GEP Probable glutamyl endopeptidase, chloroplastic in Arabidopsis thaliana

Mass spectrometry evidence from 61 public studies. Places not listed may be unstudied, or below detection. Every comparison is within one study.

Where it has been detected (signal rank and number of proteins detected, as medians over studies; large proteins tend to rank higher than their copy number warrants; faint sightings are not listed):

  leaf epidermis (Arabidopsis thaliana with Fusarium graminearum) — no. 320 of 3600 (1 study)
  whole plant — no. 430 of 4600 (5 studies, 400 to 3400)
  leaf epidermis — no. 460 of 3700 (1 study)
  cell suspension culture — no. 590 of 4800 (1 study)
  seedling (Arabidopsis thaliana with Actinacidiphila bryophytorum) — no. 480 of 2400 (1 study)
  leaf — no. 510 of 2600 (14 studies, middle half 350 to 790)
  seedling (Arabidopsis thaliana with Actinacidiphila cocklensis) — no. 500 of 2400 (1 study)
  seedling — no. 680 of 4000 (19 studies, middle half 490 to 800)
  rosette — no. 620 of 3100 (4 studies, 390 to 1000)
  root — no. 1100 of 5700 (6 studies, 750 to 1800)
  mature pollen — no. 900 of 3700 (1 study)
  shoot — no. 1000 of 4400 (5 studies, 300 to 3000)
  embryo — no. 960 of 1900 (1 study)
  seed — no. 2300 of 7800 (1 study)
  cultured cells — no. 1800 of 3500 (3 studies, 950 to 2800)

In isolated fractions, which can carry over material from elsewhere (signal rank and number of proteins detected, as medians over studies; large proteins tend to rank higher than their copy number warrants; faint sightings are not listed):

  rosette, apoplast — no. 40 of 820 (1 study)
  leaf, ammonium sulfate fraction — no. 96 of 1300 (1 study)
  leaf, apoplastic fluid — no. 180 of 1300 (1 study)
  leaf apoplast, apoplastic fluid (Arabidopsis thaliana with Albugo laibachii) — no. 240 of 2000 (1 study)
  leaf apoplast, apoplastic fluid (Arabidopsis thaliana with Albugo candida) — no. 270 of 2000 (1 study)
  hypocotyl, cytosol — no. 320 of 2900 (1 study)
  leaf, soluble fraction — no. 290 of 2000 (2 studies, 40 to 540)
  leaf apoplast, apoplastic fluid — no. 280 of 1800 (1 study)
  leaf, membranes — no. 310 of 1500 (1 study)
  cell suspension culture, soluble fraction — no. 1000 of 6000 (1 study)

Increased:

  48 h white light vs 0 h (etiolated), in whole seedlings of Arabidopsis thaliana Col-0 grown 3 days in the dark: 1.7× (n=3)
  72 h white light vs 0 h (etiolated), in whole seedlings of Arabidopsis thaliana Col-0 grown 3 days in the dark: 1.9× (n=3)
  96 h white light vs 0 h (etiolated), in whole seedlings of Arabidopsis thaliana Col-0 grown 3 days in the dark: 1.9× (n=3)
  carbon starvation vs control with carbon, in Arabidopsis thaliana Col-0 plants: 1.6× (n=4)

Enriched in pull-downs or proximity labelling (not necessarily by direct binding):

  MTF BirA mitochondrial pull-down vs wild-type control pull-down, in streptavidin pull-downs of mitochondria from Arabidopsis thaliana root cell cultures: 2.3× (n=3)
  mRACE pull-down of MTF-labelled mitochondria vs wild-type negative control, seedlings, in mRACE affinity purifications from seedlings of Arabidopsis thaliana: 3.5× (n=4)